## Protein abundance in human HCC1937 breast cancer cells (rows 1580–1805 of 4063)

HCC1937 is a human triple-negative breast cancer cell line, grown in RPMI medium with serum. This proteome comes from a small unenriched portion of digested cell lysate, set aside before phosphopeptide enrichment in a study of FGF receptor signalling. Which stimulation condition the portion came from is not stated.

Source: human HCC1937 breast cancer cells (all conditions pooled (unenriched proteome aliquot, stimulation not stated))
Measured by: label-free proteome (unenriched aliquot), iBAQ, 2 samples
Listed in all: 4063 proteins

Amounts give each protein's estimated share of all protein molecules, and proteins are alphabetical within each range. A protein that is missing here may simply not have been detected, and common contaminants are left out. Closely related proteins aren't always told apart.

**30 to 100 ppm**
ABHD11 [Q8NFV4]
ABHD12 [Q8N2K0]
ACAP2 [Q15057]
ACYP1 [P07311]
ADSL [P30566]
ADSS2 [P30520]
AFG3L2 [Q9Y4W6]
AGPS [O00116]
ALAD [P13716]
AP2S1 [P53680]
AP3B1 [O00203]
ASL [P04424]
ATP6V0D1 [P61421]
ATP6V1F [Q16864]
ATXN2L [Q8WWM7]
BAIAP2 [Q9UQB8]
BCL2L13 [Q9BXK5]
CAP2 [P40123]
CASP3 [P42574]
CBR3 [O75828]
CCAR2 [Q8N163]
CDH3 [P22223]
CDV3 [Q9UKY7]
CES1 [P23141]
CFL2 [Q9Y281]
CHCHD4 [Q8N4Q1]
CIP2A [Q8TCG1]
CKAP5 [Q14008]
CLDN3 [O15551]
CLPP [Q16740]
CLPTM1L [Q96KA5]
CNP [P09543]
COPS7A [Q9UBW8]
CPSF7 [Q8N684]
CPT2 [P23786]
CRYAB [P02511]
CRYZ [Q08257]
CTBP1 [Q13363]
CUL4B [Q13620]
CUL5 [Q93034]
DBN1 [Q16643]
DCTN1 [Q14203]
DCTN4 [Q9UJW0]
DDX60 [Q8IY21]
DERA [Q9Y315]
DHRS3 [O75911]
DNAJA3 [Q96EY1]
DNAJC3 [Q13217]
DNAJC9 [Q8WXX5]
DPCD [Q9BVM2]
DYNLT1 [P63172]
EIF2B2 [P49770]
EMC10 [Q5UCC4]
ENY2 [Q9NPA8]
EPB41L1 [Q9H4G0]
EPS15L1 [Q9UBC2]
EPS8L2 [Q9H6S3]
ESYT2 [A0FGR8]
FAHD1 [Q6P587]
FAHD2A [Q96GK7]
FAM114A1 [Q8IWE2]
FAM120A [Q9NZB2]
FAM162A [Q96A26]
FAR1 [Q8WVX9]
FDPS [P14324]
FDXR [P22570]
FKBP10 [Q96AY3]
FN3KRP [Q9HA64]
GALNT2 [Q10471]
GET4 [Q7L5D6]
GGPS1 [O95749]
GMPPA [Q96IJ6]
GNAS [P63092]
GNG11 [P61952]
GOSR2 [O14653]
GPAA1 [O43292]
H1-5 [P16401]
HBS1L [Q9Y450]
HDHD5 [Q9BXW7]
HIKESHI [Q53FT3]
HM13 [Q8TCT9]
HNRNPDL [O14979]
HSD17B8 [Q92506]
HSPA2 [P54652]
HTATSF1 [O43719]
ICAM1 [P05362]
IFT25 [Q9Y547]
ILVBL [A1L0T0]
ISOC1 [Q96CN7]
IST1 [P53990]
KLK6 [Q92876]
LASP1 [Q14847]
LETM1 [O95202]
LMF1 [H3BVI4]
LYPLA2 [O95372]
MACROD1 [Q9BQ69]
MAGED2 [Q9UNF1]
MCM4 [P33991]
METAP2 [P50579]
MMUT [P22033]
MOV10 [Q9HCE1]
MRPL14 [Q6P1L8]
MRPL23 [Q16540]
MRPL3 [P09001]
MRPL39 [Q9NYK5]
MRPL43 [Q8N983]
MRPL44 [Q9H9J2]
MRPL46 [Q9H2W6]
MRPL48 [Q96GC5]
MRPL49 [Q13405]
MRPS27 [Q92552]
MSI2 [Q96DH6]
MTDH [Q86UE4]
MYADM [Q96S97]
MYH10 [P35580]
NAGA [P17050]
NAPRT [Q6XQN6]
NCBP1 [Q09161]
NDUFA12 [Q9UI09]
NDUFA6 [P56556]
NDUFS1 [P28331]
NDUFS8 [O00217]
NFS1 [Q9Y697]
NIPSNAP2 [O75323]
NMI [Q13287]
NRDC [O43847]
NT5DC1 [Q5TFE4]
NUCB1 [Q02818]
NUDCD1 [Q96RS6]
NUDT1 [P36639]
NUDT2 [P50583]
NUDT9 [Q9BW91]
NUP155 [O75694]
PAXX [Q9BUH6]
PBDC1 [Q9BVG4]
PCYT1A [P49585]
PDHX [O00330]
PFKFB2 [O60825]
PIGS [Q96S52]
PIGT [Q969N2]
PITHD1 [Q9GZP4]
PITPNB [P48739]
PITRM1 [Q5JRX3]
PLOD1 [Q02809]
PLOD2 [O00469]
POLDIP2 [Q9Y2S7]
POLR1C [O15160]
PPCS [Q9HAB8]
PPIH [O43447]
PPP5C [P53041]
PPP6C [O00743]
PRPF4 [O43172]
PRPF40A [O75400]
PRPSAP2 [O60256]
PRUNE1 [Q86TP1]
PTBP3 [O95758]
PTCD3 [Q96EY7]
PTDSS1 [P48651]
PTK2 [Q05397]
PTPN11 [Q06124]
PTRH2 [Q9Y3E5]
RABEP1 [Q15276]
RAD50 [Q92878]
RBBP9 [O75884]
RBM38/RBM24 [Q9H0Z9]
RDH10 [Q8IZV5]
RNH1 [P13489]
RO60 [P10155]
RPS15 [P62841]
SAMHD1 [Q9Y3Z3]
SCD [O00767]
SEC23A [Q15436]
SEC23B [Q15437]
SEC61B [P60468]
SELENOF [O60613]
SEPTIN8 [Q92599]
SERBP1 [Q8NC51]
SF3B1 [O75533]
SF3B4 [Q15427]
SGK3 [Q96BR1]
SHTN1 [A0MZ66]
SIRT5 [Q9NXA8]
SLC16A1 [P53985]
SMAP1 [Q8IYB5]
SMC4 [Q9NTJ3]
SNRNP200 [O75643]
SPRYD4 [Q8WW59]
SRPRA [P08240]
SRSF9 [Q13242]
STMN2 [Q93045]
STT3B [Q8TCJ2]
STX12 [Q86Y82]
STXBP2 [Q15833]
SUMF1 [Q8NBK3]
TAPBP [O15533]
TATDN1 [Q6P1N9]
TBCE [Q15813]
TICAM2/TMED7 [Q86XR7]
TM9SF3 [Q9HD45]
TMA16 [Q96EY4]
TMED4 [Q7Z7H5]
TMED5 [Q9Y3A6]
TMEM109 [Q9BVC6]
TMEM165 [Q9HC07]
TMEM41A [Q96HV5]
TOR1B [O14657]
TPBG [Q13641]
TPM2 [P07951]
TPP2 [P29144]
TPR [P12270]
TRIM16 [O95361]
TUBB2A/TUBB2B [Q13885]
TUBB4A [P04350]
TWF2 [Q6IBS0]
TXNDC9 [O14530]
UBE2A [P49459]
UBE2H [P62256]
UBL4A [P11441]
UQCRFS1 [P47985]
USP7 [Q93009]
VBP1 [P61758]
VPS45 [Q9NRW7]
VRK1 [Q99986]
WDR82 [Q6UXN9]
XRN2 [Q9H0D6]
YTHDF1 [Q9BYJ9]